Title: CELE_F33D11.10 – RNA helicase in Caenorhabditis elegans

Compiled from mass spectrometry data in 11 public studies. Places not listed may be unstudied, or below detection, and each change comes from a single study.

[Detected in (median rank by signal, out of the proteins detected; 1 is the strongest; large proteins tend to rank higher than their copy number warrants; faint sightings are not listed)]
• whole animal: no. 490 of 4700 (4 studies, 390 to 790)
• young adult: no. 440 of 3000 (2 studies, 300 to 590)
• whole body: no. 480 of 1500 (4 studies, 420 to 790)
• adult worm: no. 820 of 2100 (1 study)